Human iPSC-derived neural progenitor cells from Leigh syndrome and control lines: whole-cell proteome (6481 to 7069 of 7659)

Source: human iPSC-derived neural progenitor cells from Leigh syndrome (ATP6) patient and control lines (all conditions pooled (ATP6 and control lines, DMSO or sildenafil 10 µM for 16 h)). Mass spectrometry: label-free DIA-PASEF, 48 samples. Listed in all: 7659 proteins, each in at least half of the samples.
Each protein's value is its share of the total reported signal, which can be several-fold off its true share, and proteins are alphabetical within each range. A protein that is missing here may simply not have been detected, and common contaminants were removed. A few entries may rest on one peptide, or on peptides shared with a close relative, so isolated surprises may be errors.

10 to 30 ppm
Putative protein-lysine deacylase ABHD14B (ABHD14B); Short-chain specific acyl-CoA dehydrogenase, mitochondrial (ACADS); Acetyl-coenzyme A synthetase 2-like, mitochondrial (ACSS1); Disintegrin and metalloproteinase domain-containing protein 9 (ADAM9); Zinc finger protein AEBP2 (AEBP2); CD166 antigen (ALCAM); N-acetylglucosamine-6-phosphate deacetylase (AMDHD2); Argininosuccinate synthase (ASS1); Plasma membrane calcium-transporting ATPase 3 (ATP2B3); BBSome complex member BBS2 (BBS2); BTB/POZ domain-containing protein 1 (BTBD1); C2 domain-containing protein 3 (C2CD3); UPF0561 protein C2orf68 (C2orf68).
Calmodulin-regulated spectrin-associated protein 3 (CAMSAP3); Caspase-7 (CASP7); Coiled-coil domain-containing protein 32 (CCDC32); Cysteine-rich DPF motif domain-containing protein 1 (CDPF1); Centromere protein K (CENPK); Centrosomal protein 20 (CEP20); Centrosomal protein of 57 kDa (CEP57); Cytochrome c oxidase subunit 7B, mitochondrial (COX7B); Death domain-containing protein CRADD (CRADD); DNA-directed RNA polymerase III subunit RPC9 (CRCP); Dynamin-binding protein (DNMBP); Dual serine/threonine and tyrosine protein kinase (DSTYK); E3 ubiquitin-protein ligase DZIP3 (DZIP3).
Eukaryotic translation initiation factor 2-alpha kinase 3 (EIF2AK3); RNA polymerase II elongation factor ELL (ELL); Very long chain fatty acid elongase 4 (ELOVL4); ETS translocation variant 3 (ETV3); Protein FAM161A (FAM161A); Protein FAM234B (FAM234B); Tumor necrosis factor receptor superfamily member 6 (FAS); F-box DNA helicase 1 (FBH1); Growth arrest-specific protein 7 (GAS7); Guided entry of tail-anchored proteins factor 1 (GET1); Gametogenetin-binding protein 2 (GGNBP2); Guanine nucleotide-binding protein G(z) subunit alpha (GNAZ); GON-4-like protein (GON4L).
Gremlin-2 (GREM2); GS homeobox 1 (GSX1); Probable E3 ubiquitin-protein ligase HERC1 (HERC1); Holliday junction recognition protein (HJURP); Homeobox protein Hox-B1 (HOXB1); Inhibitor of growth protein 2 (ING2); INO80 complex subunit B (INO80B); Integral membrane protein 2C (ITM2C); Dolichyl-diphosphooligosaccharide--protein glycosyltransferase subunit KCP2 (KRTCAP2); La-related protein 6 (LARP6); Phospholysine phosphohistidine inorganic pyrophosphate phosphatase (LHPP); LIM domain kinase 1 (LIMK1); Protein lin-54 homolog (LIN54).
Leucine zipper protein 2 (LUZP2); LysM and putative peptidoglycan-binding domain-containing protein 1 (LYSMD1); Dual specificity mitogen-activated protein kinase kinase 3 (MAP2K3); Mitogen-activated protein kinase kinase kinase 2 (MAP3K2); Serine/threonine-protein kinase greatwall (MASTL); Ribosome assembly protein METTL17, mitochondrial (METTL17); E3 ubiquitin-protein ligase MGRN1 (MGRN1); Mitochondrial pyruvate carrier 1 (MPC1); Magnesium transporter MRS2 homolog, mitochondrial (MRS2); Methionyl-tRNA formyltransferase, mitochondrial (MTFMT); N-myc proto-oncogene protein (MYCN); Nuclear receptor corepressor 2 (NCOR2); Nuclear distribution protein nudE-like 1 (NDEL1).
BOS complex subunit NOMO2 (NOMO2); NUAK family SNF1-like kinase 2 (NUAK2); Protein OSCP1 (OSCP1); Polyadenylate-binding protein 3 (PABPC3); Proton-activated chloride channel (PACC1); Partitioning defective 6 homolog gamma (PARD6G); Protocadherin-17 (PCDH17); Polycomb group RING finger protein 3 (PCGF3); Podoplanin (PDPN); Phosphatidylinositol 3-kinase regulatory subunit alpha (PIK3R1); Homeobox protein PKNOX2 (PKNOX2); Paraneoplastic antigen Ma2 (PNMA2); Rab11 family-interacting protein 5 (RAB11FIP5).
Ral GTPase-activating protein subunit alpha-2 (RALGAPA2); Ras-related protein Rap-2a (RAP2A); RNA-binding protein with multiple splicing 2 (RBPMS2); Roquin-1 (RC3H1); Regulator of G-protein signaling 12 (RGS12); Mitochondrial mRNA pseudouridine synthase RPUSD3 (RPUSD3); RUS family member 1 (RUSF1); Retinoic acid receptor RXR-alpha (RXRA); S100P-binding protein (S100PBP); Sideroflexin-5 (SFXN5); SHC SH2 domain-binding protein 1 (SHCBP1); Protein SLX4IP (SLX4IP); Small integral membrane protein 8 (SMIM8).
Sterol regulatory element-binding protein 2 (SREBF2); Signal transducer and activator of transcription 1-alpha/beta (STAT1); Synaptophysin (SYP); TBC1 domain family member 17 (TBC1D17); Tigger transposable element-derived protein 1 (TIGD1); Transducin-like enhancer protein 4 (TLE4); Transmembrane protein 168 (TMEM168); Transmembrane protein 9B (TMEM9B); Tubulin polyglutamylase complex subunit 2 (TPGS2); Transcription cofactor vestigial-like protein 4 (VGLL4); Vacuolar protein sorting-associated protein 37C (VPS37C); Zinc finger protein 264 (ZNF264); Zinc finger protein 420 (ZNF420).
Zinc finger protein 780A (ZNF780A); Zinc finger protein 93 (ZNF93); Zinc finger SWIM domain-containing protein 8 (ZSWIM8); Zinc finger ZZ-type and EF-hand domain-containing protein 1 (ZZEF1).

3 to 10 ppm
Kynurenine/alpha-aminoadipate aminotransferase, mitochondrial (AADAT); Protein ABHD13 (ABHD13); Protein Abitram (ABITRAM); Acyl-CoA dehydrogenase family member 10 (ACAD10); Lysophosphatidic acid phosphatase type 6 (ACP6); Long-chain-fatty-acid--CoA ligase 6 (ACSL6); Activin receptor type-2A (ACVR2A); A disintegrin and metalloproteinase with thrombospondin motifs 3 (ADAMTS3); tRNA-specific adenosine deaminase 2 (ADAT2); AarF domain-containing protein kinase 1 (ADCK1); Adenylate cyclase type 6 (ADCY6); Adenylate cyclase type 7 (ADCY7); Pituitary adenylate cyclase-activating polypeptide type I receptor (ADCYAP1R1); Adhesion G-protein coupled receptor V1 (ADGRV1); Arf-GAP with GTPase, ANK repeat and PH domain-containing protein 3 (AGAP3); Protein argonaute-3 (AGO3); LIM domain-containing protein ajuba (AJUBA); Dolichyl pyrophosphate Man9GlcNAc2 alpha-1,3-glucosyltransferase (ALG6); tRNA (carboxymethyluridine(34)-5-O)-methyltransferase ALKBH8 (ALKBH8).
Angiomotin-like protein 2 (AMOTL2); Anaphase-promoting complex subunit 13 (ANAPC13); Ankyrin-1 (ANK1); Ankyrin repeat domain-containing protein 40 (ANKRD40); Ankyrin repeat domain-containing protein 54 (ANKRD54); AP-3 complex subunit beta-2 (AP3B2); AP-4 complex subunit sigma-1 (AP4S1); AP-5 complex subunit mu-1 (AP5M1); Adenomatous polyposis coli protein 2 (APC2); Protein APCDD1 (APCDD1); Arf-GAP with Rho-GAP domain, ANK repeat and PH domain-containing protein 1 (ARAP1); ADP-ribosylation factor-like protein 5A (ARL5A); ADP-ribosylation factor-like protein 6-interacting protein 6 (ARL6IP6); Armadillo repeat-containing X-linked protein 4 (ARMCX4); Aryl hydrocarbon receptor nuclear translocator (ARNT); Aryl hydrocarbon receptor nuclear translocator 2 (ARNT2); Protein ARV1 (ARV1); Ankyrin repeat and SOCS box protein 3 (ASB3); Cysteine protease ATG4C (ATG4C).
Atlastin-3 (ATL3); Atrophin-1 (ATN1); Polyamine-transporting ATPase 13A3 (ATP13A3); V-type proton ATPase subunit G 2 (ATP6V1G2); Serine/threonine-protein kinase ATR (ATR); Ataxin-7 (ATXN7); Ataxin-7-like protein 3 (ATXN7L3); Beta-1,4-galactosyltransferase 2 (B4GALT2); BBC3; BBSome complex member BBS7 (BBS7); BCAS3 microtubule associated cell migration factor (BCAS3); Flavin reductase (NADPH) (BLVRB); Bone morphogenetic protein 1 (BMP1); Bone morphogenetic protein receptor type-1A (BMPR1A); Transcription factor IIIB 90 kDa subunit (BRF1); Fanconi anemia group J protein (BRIP1); Bromodomain and WD repeat-containing protein 1 (BRWD1); Mitochondrial protein C2orf69 (C2orf69); Voltage-dependent calcium channel subunit alpha-2/delta-2 (CACNA2D2).
Calcium-dependent secretion activator 1 (CADPS); Calcium-binding and coiled-coil domain-containing protein 1 (CALCOCO1); Calcium/calmodulin-dependent protein kinase type 1 (CAMK1); Calcium/calmodulin-dependent protein kinase type 1D (CAMK1D); Voltage-dependent calcium channel beta subunit-associated regulatory protein (CBARP); Coiled-coil domain-containing protein 77 (CCDC77); Coiled-coil domain-containing protein 82 (CCDC82); Coiled-coil domain-containing protein 91 (CCDC91); Cerebral cavernous malformations 2 protein (CCM2); G1/S-specific cyclin-D1 (CCND1); G1/S-specific cyclin-D2 (CCND2); Cell division control protein 45 homolog (CDC45); Cell division cycle-associated protein 7 (CDCA7); Cyclin-dependent kinase 8 (CDK8); Centromere protein M (CENPM); Centrosomal protein of 120 kDa (CEP120); Centrosomal protein of 152 kDa (CEP152); Centrosomal protein of 63 kDa (CEP63); Cilia- and flagella-associated protein 61 (CFAP61).
Carbohydrate sulfotransferase 3 (CHST3); Protein capicua homolog (CIC); CDGSH iron-sulfur domain-containing protein 3, mitochondrial (CISD3); Dual specificity protein kinase CLK1 (CLK1); Dual specificity protein kinase CLK4 (CLK4); CCR4-NOT transcription complex subunit 6 (CNOT6); Contactin-associated protein 1 (CNTNAP1); Collagen alpha-1(II) chain (COL2A1); Cytochrome c oxidase subunit 6A1, mitochondrial (COX6A1); Cryptochrome-2 (CRY2); Cysteine and glycine-rich protein 1 (CSRP1); 1,25-dihydroxyvitamin D(3) 24-hydroxylase, mitochondrial (CYP24A1); Cytochrome P450 26B1 (CYP26B1); Disabled homolog 2-interacting protein (DAB2IP); DNA cross-link repair 1A protein (DCLRE1A); ATP-dependent DNA helicase DDX11 (DDX11); DENN domain-containing protein 4B (DENND4B); DENN domain-containing protein 5B (DENND5B); GATOR1 complex protein DEPDC5 (DEPDC5).
Dehydrodolichyl diphosphate synthase complex subunit DHDDS (DHDDS); Dehydrogenase/reductase SDR family member 4 (DHRS4); Dystrophin (DMD); Dynein axonemal heavy chain 6 (DNAH6); DnaJ homolog subfamily C member 14 (DNAJC14); Dynamin-3 (DNM3); Docking protein 1 (DOK1); Dolichyldiphosphatase 1 (DOLPP1); Protein DOP1B (DOP1B); Dolichol-phosphate mannosyltransferase subunit 3 (DPM3); Probable C-mannosyltransferase DPY19L4 (DPY19L4); Dystrobrevin beta (DTNB); Tumor necrosis factor receptor superfamily member 27 (EDA2R); Eukaryotic elongation factor 2 kinase (EEF2K); EF-hand calcium-binding domain-containing protein 14 (EFCAB14); EF-hand calcium-binding domain-containing protein 7 (EFCAB7); Eukaryotic translation initiation factor 1 (EIF1); Eukaryotic translation initiation factor 1b (EIF1B); Eukaryotic translation initiation factor 2-alpha kinase 1 (EIF2AK1).
ELAV-like protein 4 (ELAVL4); Very long chain fatty acid elongase 1 (ELOVL1); EMILIN-1 (EMILIN1); Homeobox protein engrailed-2 (EN2); Ectonucleotide pyrophosphatase/phosphodiesterase family member 1 (ENPP1); Ectopic P granules protein 5 homolog (EPG5); Ephrin type-B receptor 4 (EPHB4); Endoplasmic reticulum metallopeptidase 1 (ERMP1); Steroid hormone receptor ERR1 (ESRRA); Exonuclease 1 (EXO1); Protein NOXP20 (FAM114A1); Protein FAM181A (FAM181A); Protein FAM185A (FAM185A); F-box only protein 30 (FBXO30); L-fucose kinase (FCSK); Ferredoxin-2, mitochondrial (FDX2); Tyrosine-protein kinase Fer (FER); FYVE, RhoGEF and PH domain-containing protein 6 (FGD6); FH1/FH2 domain-containing protein 1 (FHOD1).
Forkhead box protein J3 (FOXJ3); Fucose-1-phosphate guanylyltransferase (FPGT); Fizzy-related protein homolog (FZR1); GRB2-associated-binding protein 2 (GAB2); Polypeptide N-acetylgalactosaminyltransferase 10 (GALNT10); Polypeptide N-acetylgalactosaminyltransferase 17 (GALNT17); Galactose-1-phosphate uridylyltransferase (GALT); Growth arrest-specific protein 1 (GAS1); Glycine amidinotransferase, mitochondrial (GATM); Glycerophosphodiester phosphodiesterase 1 (GDE1); Growth/differentiation factor 15 (GDF15); Gap junction alpha-1 protein (GJA1); Beta-galactosidase-1-like protein 2 (GLB1L2); N-acetylglucosamine-1-phosphotransferase subunits alpha/beta (GNPTAB); RAB6-interacting golgin (GORAB); Glycerol-3-phosphate acyltransferase 1, mitochondrial (GPAM); Integral membrane protein GPR180 (GPR180); Glutamate receptor-interacting protein 1 (GRIP1); GDNF-inducible zinc finger protein 1 (GZF1).
Histone H2A.V (H2AZ2); Intracellular hyaluronan-binding protein 4 (HABP4); Homocysteine-responsive endoplasmic reticulum-resident ubiquitin-like domain member 2 protein (HERPUD2); HIG1 domain family member 1A, mitochondrial (HIGD1A); Homeobox-containing protein 1 (HMBOX1); Heme oxygenase 1 (HMOX1); BLOC-2 complex member HPS5 (HPS5); Putative heat shock protein HSP 90-alpha A4 (HSP90AA4P); DNA-binding protein inhibitor ID-1 (ID1); Iduronate 2-sulfatase (IDS); Interferon-related developmental regulator 2 (IFRD2); Intraflagellar transport protein 20 homolog (IFT20); Immunoglobulin superfamily member 8 (IGSF8); Inhibitor of nuclear factor kappa-B kinase subunit epsilon (IKBKE); Zinc finger protein Eos (IKZF4); Protein ILRUN (ILRUN); INO80 complex subunit D (INO80D); Integrator complex subunit 5 (INTS5); Protein inturned (INTU).
Iron-responsive element-binding protein 2 (IREB2); Interferon regulatory factor 2 (IRF2); Insulin receptor substrate 1 (IRS1); Integrin alpha-7 (ITGA7); Inositol-tetrakisphosphate 1-kinase (ITPK1); Tyrosine-protein kinase JAK1 (JAK1); Janus kinase and microtubule-interacting protein 2 (JAKMIP2); Histone acetyltransferase KAT2B (KAT2B); Kelch repeat and BTB domain-containing protein 11 (KBTBD11); Voltage-gated inwardly rectifying potassium channel KCNH2 (KCNH2); Lysine-specific demethylase 6A (KDM6A); Lysine-specific demethylase 6B (KDM6B); Protein KHNYN (KHNYN); Protein moonraker (KIAA0753); UPF0606 protein KIAA1549 (KIAA1549); Kinesin-like protein KIF18A (KIF18A); Histone-lysine N-methyltransferase 2C (KMT2C); Inactive histone-lysine N-methyltransferase 2E (KMT2E); Neural cell adhesion molecule L1 (L1CAM).
Laminin subunit beta-4 (LAMB4); Ragulator complex protein LAMTOR5 (LAMTOR5); Serine/threonine-protein kinase LATS1 (LATS1); Ligand-dependent nuclear receptor corepressor-like protein (LCORL); Lipoyl amidotransferase LIPT1, mitochondrial (LIPT1); Protein limb expression 1 homolog (LIX1); LIM domain only protein 3 (LMO3); Serine/threonine-protein kinase LMTK2 (LMTK2); Ligand of Numb protein X 2 (LNX2); Leucine zipper putative tumor suppressor 2 (LZTS2); Endoplasmic reticulum mannosyl-oligosaccharide 1,2-alpha-mannosidase (MAN1B1); Mitogen-activated protein kinase kinase kinase 13 (MAP3K13); Microtubule-associated protein 9 (MAP9); Mitogen-activated protein kinase 12 (MAPK12); Mitogen-activated protein kinase 7 (MAPK7); Microtubule-associated serine/threonine-protein kinase 1 (MAST1); Methyl-CpG-binding domain protein 2 (MBD2); Membrane-bound transcription factor site-2 protease (MBTPS2); Colorectal mutant cancer protein (MCC).
Methylmalonyl-CoA epimerase, mitochondrial (MCEE); DNA helicase MCM8 (MCM8); Methyltransferase-like 26 (METTL26); tRNA N(3)-cytidine methyltransferase METTL2A (METTL2A); tRNA N(3)-cytidine methyltransferase METTL8, mitochondrial (METTL8); Mitochondrial fission factor (MFF); MICAL-like protein 1 (MICALL1); Mesoderm induction early response protein 3 (MIER3); MIT domain-containing protein 1 (MITD1); Multimerin-1 (MMRN1); 55 kDa erythrocyte membrane protein (MPP1); MAGUK p55 subfamily member 7 (MPP7); MSL complex subunit 3 (MSL3); Methionine-R-sulfoxide reductase B3 (MSRB3); Microtubule cross-linking factor 1 (MTCL1); Bifunctional methylenetetrahydrofolate dehydrogenase/cyclohydrolase 2, mitochondrial (MTHFD2L); Myotubularin-related protein 12 (MTMR12); Phosphatidylinositol-3-phosphate phosphatase MTMR7 (MTMR7); Peptide chain release factor 1, mitochondrial (MTRF1).
Methionine synthase reductase (MTRR); Myosin-11 (MYH11); Myoferlin (MYOF); Myelin transcription factor 1 (MYT1); NGFI-A-binding protein 1 (NAB1); NAD kinase (NADK); Nuclear apoptosis-inducing factor 1 (NAIF1); N-acyl-phosphatidylethanolamine-hydrolyzing phospholipase D (NAPEPLD); Nuclear prelamin A recognition factor (NARF); Alpha/beta-tubulin-N-acetyltransferase 9 (NAT9); Nuclear receptor coactivator 1 (NCOA1); Necdin (NDN); NADH dehydrogenase [ubiquinone] 1 alpha subcomplex subunit 3 (NDUFA3); NADH dehydrogenase [ubiquinone] 1 alpha subcomplex assembly factor 8 (NDUFAF8); NADH dehydrogenase [ubiquinone] 1 subunit C1, mitochondrial (NDUFC1); Serine/threonine-protein kinase Nek1 (NEK1); Serine/threonine-protein kinase Nek4 (NEK4); Neuroepithelial cell-transforming gene 1 protein (NET1); Nexilin (NEXN).
NF-kappa-B inhibitor-like protein 1 (NFKBIL1); Neugrin (NGRN); Nidogen-2 (NID2); Neuroligin-2 (NLGN2); Neurogenic locus notch homolog protein 3 (NOTCH3); Nuclear receptor subfamily 2 group C member 2 (NR2C2); Nuclear receptor 2C2-associated protein (NR2C2AP); Neurogranin (NRGN); NUAK family SNF1-like kinase 1 (NUAK1); Nucleoside diphosphate-linked moiety X motif 6 (NUDT6); Peroxisomal coenzyme A diphosphatase NUDT7 (NUDT7); Dehydrodolichyl diphosphate synthase complex subunit NUS1 (NUS1); Ornithine decarboxylase (ODC1); 2-oxoglutarate and iron-dependent oxygenase domain-containing protein 3 (OGFOD3); Noelin-3 (OLFM3); ATPase PAAT (PAAT); Phosphofurin acidic cluster sorting protein 2 (PACS2); PALM2; Paralemmin-3 (PALM3).
Partitioning defective 3 homolog B (PARD3B); Paired box protein Pax-7 (PAX7); Pre-B-cell leukemia transcription factor 3 (PBX3); Protocadherin-1 (PCDH1); Protocadherin-19 (PCDH19); Protocadherin-8 (PCDH8); Protocadherin alpha-4 (PCDHA4); Protocadherin beta-2 (PCDHB2); Protocadherin gamma-B6 (PCDHGB6); Protein-L-isoaspartate O-methyltransferase domain-containing protein 2 (PCMTD2); cAMP and cAMP-inhibited cGMP 3',5'-cyclic phosphodiesterase 10A (PDE10A); cGMP-specific 3',5'-cyclic phosphodiesterase (PDE5A); High affinity cAMP-specific and IBMX-insensitive 3',5'-cyclic phosphodiesterase 8B (PDE8B); PDZ and LIM domain protein 4 (PDLIM4); GPI inositol-deacylase (PGAP1); Geranylgeranyl transferase type-1 subunit beta (PGGT1B); CDP-diacylglycerol--glycerol-3-phosphate 3-phosphatidyltransferase, mitochondrial (PGS1); Polyhomeotic-like protein 3 (PHC3); Phosphatidylinositol 4-kinase type 2-beta (PI4K2B).
E3 SUMO-protein ligase PIAS3 (PIAS3); GPI ethanolamine phosphate transferase 3, catalytic subunit (PIGO); GPI alpha-1,4-mannosyltransferase I, stabilizing subunit (PIGX); Phosphatidylinositol 4,5-bisphosphate 3-kinase catalytic subunit alpha isoform (PIK3CA); Membrane-associated phosphatidylinositol transfer protein 1 (PITPNM1); Serine/threonine-protein kinase N3 (PKN3); Homeobox protein PKNOX1 (PKNOX1); Plakophilin-2 (PKP2); Plakophilin-4 (PKP4); Pleckstrin homology domain-containing family A member 1 (PLEKHA1); Pleckstrin homology domain-containing family G member 2 (PLEKHG2); Pleckstrin homology domain-containing family G member 4B (PLEKHG4B); Pleckstrin homology domain-containing family O member 1 (PLEKHO1); Xaa-Arg dipeptidase (PM20D2); Centrosomal protein POC5 (POC5); Protein O-linked-mannose beta-1,2-N-acetylglucosaminyltransferase 1 (POMGNT1); Protein O-mannosyl-transferase 1 (POMT1); Protein phosphatase 1F (PPM1F); Protein phosphatase 1H (PPM1H).
Inactive tyrosine-protein kinase PRAG1 (PRAG1); Serine/threonine-protein kinase D3 (PRKD3); Protein arginine N-methyltransferase 2 (PRMT2); Protein arginine N-methyltransferase 6 (PRMT6); Protein arginine N-methyltransferase 8 (PRMT8); Protein arginine N-methyltransferase 9 (PRMT9); Prospero homeobox protein 1 (PROX1); Proline-rich protein 14 (PRR14); Phosphatidylinositol 3,4,5-trisphosphate 3-phosphatase and dual-specificity protein phosphatase PTEN (PTEN); Receptor-type tyrosine-protein phosphatase eta (PTPRJ); Receptor-type tyrosine-protein phosphatase kappa (PTPRK); Receptor-type tyrosine-protein phosphatase S (PTPRS); PX domain-containing protein kinase-like protein (PXK); Coiled-coil domain-containing protein R3HCC1L (R3HCC1L); Cell cycle checkpoint protein RAD1 (RAD1); DNA repair protein RAD51 homolog 1 (RAD51); Ras association domain-containing protein 8 (RASSF8); RCC1 and BTB domain-containing protein 1 (RCBTB1); Receptor expression-enhancing protein 6 (REEP6).
Retroelement silencing factor 1 (RESF1); RE1-silencing transcription factor (REST); DNA polymerase zeta catalytic subunit (REV3L); Refilin-B (RFLNB); Repulsive guidance molecule B (RGMB); RANBP2-like and GRIP domain-containing protein 1 (RGPD1); Rhomboid domain-containing protein 3 (RHBDD3); Regulator of microtubule dynamics protein 2 (RMDN2); RING finger protein 122 (RNF122); E3 ubiquitin-protein ligase RNF123 (RNF123); E3 ubiquitin-protein ligase RNF130 (RNF130); E3 ubiquitin-protein ligase RNF146 (RNF146); E3 ubiquitin-protein ligase RNF213 (RNF213); E3 ubiquitin-protein ligase RNF25 (RNF25); Retrotransposon Gag-like protein 8A (RTL8A); RTL8C; Spindle assembly abnormal protein 6 homolog (SASS6); Protein SCAI (SCAI); Polycomb protein SCMH1 (SCMH1).
Signal peptide, CUB and EGF-like domain-containing protein 1 (SCUBE1); Signal peptide, CUB and EGF-like domain-containing protein 2 (SCUBE2); Serologically defined colon cancer antigen 8 (SDCCAG8); Succinate dehydrogenase cytochrome b560 subunit, mitochondrial (SDHC); Epimerase family protein SDR39U1 (SDR39U1); Protein adenylyltransferase SelO, mitochondrial (SELENOO); Semaphorin-4D (SEMA4D); Semaphorin-7A (SEMA7A); Sentrin-specific protease 2 (SENP2); Serpin B6 (SERPINB6); Plasma protease C1 inhibitor (SERPING1); SET-binding protein (SETBP1); Swi5-dependent recombination DNA repair protein 1 homolog (SFR1); SHC-transforming protein 1 (SHC1); SID1 transmembrane family member 2 (SIDT2); Nucleotide exchange factor SIL1 (SIL1); SUMO-interacting motif-containing protein 1 (SIMC1); Homeobox protein SIX4 (SIX4); Solute carrier family 12 member 4 (SLC12A4).
Solute carrier family 12 member 9 (SLC12A9); Solute carrier family 23 member 2 (SLC23A2); Mitochondrial basic amino acids transporter (SLC25A29); Sulfate transporter (SLC26A2); Equilibrative nucleoside transporter 1 (SLC29A1); Solute carrier family 2, facilitated glucose transporter member 3 (SLC2A3); Adenosine 3'-phospho 5'-phosphosulfate transporter 2 (SLC35B3); Glucose-6-phosphate exchanger SLC37A4 (SLC37A4); Sodium/myo-inositol cotransporter (SLC5A3); Sodium/calcium exchanger 1 (SLC8A1); Sodium/hydrogen exchanger 6 (SLC9A6); SWI/SNF-related matrix-associated actin-dependent regulator of chromatin subfamily A-like protein 1 (SMARCAL1); SMIM11A; Synaptosomal-associated protein 47 (SNAP47); snRNA-activating protein complex subunit 1 (SNAPC1); Sorting nexin-13 (SNX13); Sorting nexin-24 (SNX24); Sorting nexin-29 (SNX29); Transcription factor SOX-11 (SOX11).
Transcription factor Sp4 (SP4); Transcription factor Sp8 (SP8); Spindlin-4 (SPIN4); Speckle-type POZ protein (SPOP); Single-stranded DNA-binding protein 2 (SSBP2); Protein phosphatase Slingshot homolog 2 (SSH2); Alpha-N-acetylgalactosaminide alpha-2,6-sialyltransferase 3 (ST6GALNAC3); Suppressor of tumorigenicity 7 protein (ST7); Transcription initiation factor TFIID subunit 12 (TAF12); Transcription initiation factor TFIID subunit 13 (TAF13); TATA box-binding protein-associated factor RNA polymerase I subunit C (TAF1C); Transcription initiation factor TFIID subunit 9 (TAF9); Chemokine-like protein TAFA-4 (TAFA4); TBC1 domain family member 10B (TBC1D10B); F-box-like/WD repeat-containing protein TBL1X (TBL1X); Transcription factor 4 (TCF4); Tubulin epsilon and delta complex protein 1 (TEDC1); Transcription factor Dp family member 3 (TFDP3); THAP domain-containing protein 1 (THAP1).
Thrombospondin-1 (THBS1); Thymidine kinase, cytosolic (TK1); Transmembrane and coiled-coil domain-containing protein 5A (TMCO5A); Transmembrane emp24 domain-containing protein 1 (TMED1); Transmembrane protein 120A (TMEM120A); Transmembrane protein 237 (TMEM237); Transmembrane protein 245 (TMEM245); Protein O-mannosyl-transferase TMTC4 (TMTC4); Trinucleotide repeat-containing gene 6C protein (TNRC6C); Protein Tob2 (TOB2); TOX high mobility group box family member 3 (TOX3); E3 ubiquitin-protein ligase TRIM37 (TRIM37); Tripartite motif-containing protein 44 (TRIM44); E3 ubiquitin-protein ligase TRIM65 (TRIM65); E3 ubiquitin-protein ligase TRIM9 (TRIM9); tRNA-splicing endonuclease subunit Sen2 (TSEN2); Tetraspanin-18 (TSPAN18); Tetraspanin-31 (TSPAN31); U5 small nuclear ribonucleoprotein TSSC4 (TSSC4).
Thiosulfate sulfurtransferase/rhodanese-like domain-containing protein 2 (TSTD2); Tetratricopeptide repeat protein 21A (TTC21A); E3 ubiquitin-protein ligase TTC3 (TTC3); Tetratricopeptide repeat protein 7B (TTC7B); Protein tweety homolog 1 (TTYH1); Tubulin epsilon chain (TUBE1); Speckle targeted PIP5K1A-regulated poly(A) polymerase (TUT1); Golgi apparatus membrane protein TVP23 homolog B (TVP23B); Thioredoxin domain-containing protein 16 (TXNDC16); RING finger protein 37 (UBOX5); UBAP1-MVB12-associated (UMA)-domain containing protein 1 (UMAD1); Ubiquitin carboxyl-terminal hydrolase 30 (USP30); Ubiquitin carboxyl-terminal hydrolase 46 (USP46); U3 small nucleolar RNA-associated protein 14 homolog C (UTP14C); Vesicle-associated membrane protein 3 (VAMP3); Intermembrane lipid transfer protein VPS13B (VPS13B); Visinin-like protein 1 (VSNL1); WASH complex subunit 2A (WASHC2A); WD repeat-containing protein 81 (WDR81).
Serine/threonine-protein kinase WNK2 (WNK2); Protein Wnt-5b (WNT5B); Xin actin-binding repeat-containing protein 2 (XIRP2); YY1-associated factor 2 (YAF2); Protein YIPF6 (YIPF6); Zinc finger and BTB domain-containing protein 12 (ZBTB12); Zinc finger and BTB domain-containing protein 17 (ZBTB17); Zinc finger and BTB domain-containing protein 2 (ZBTB2); Zinc finger and BTB domain-containing protein 34 (ZBTB34); Zinc finger CCCH domain-containing protein 10 (ZC3H10); DBF4-type zinc finger-containing protein 2 (ZDBF2); Palmitoyltransferase ZDHHC18 (ZDHHC18); Palmitoyltransferase ZDHHC6 (ZDHHC6); Zinc finger protein 90 homolog (ZFP90); Zinc finger protein interacting with ribonucleoprotein K (ZIK1); Zinc finger protein 112 (ZNF112); Zinc finger protein 134 (ZNF134); Zinc finger protein 142 (ZNF142); Zinc finger protein 184 (ZNF184).
Zinc finger protein 250 (ZNF250); Zinc finger protein 280D (ZNF280D); Zinc finger protein 302 (ZNF302); Zinc finger protein 32 (ZNF32); Zinc finger protein 430 (ZNF430); Zinc finger protein 496 (ZNF496); Zinc finger protein 519 (ZNF519); Zinc finger protein 566 (ZNF566); Zinc finger protein 580 (ZNF580); Zinc finger protein 587 (ZNF587); Zinc finger protein 589 (ZNF589); Zinc finger protein 623 (ZNF623); Zinc finger protein 625 (ZNF625); Zinc finger protein 639 (ZNF639); Zinc finger protein 649 (ZNF649); Zinc finger protein 654 (ZNF654); Zinc finger protein 670 (ZNF670); Zinc finger protein 672 (ZNF672); Zinc finger protein 70 (ZNF70).
Zinc finger protein 708 (ZNF708); Zinc finger protein 709 (ZNF709); Endothelial zinc finger protein induced by tumor necrosis factor alpha (ZNF71); Zinc finger protein 771 (ZNF771); Zinc finger protein 772 (ZNF772); Zinc finger and SCAN domain-containing protein 21 (ZSCAN21).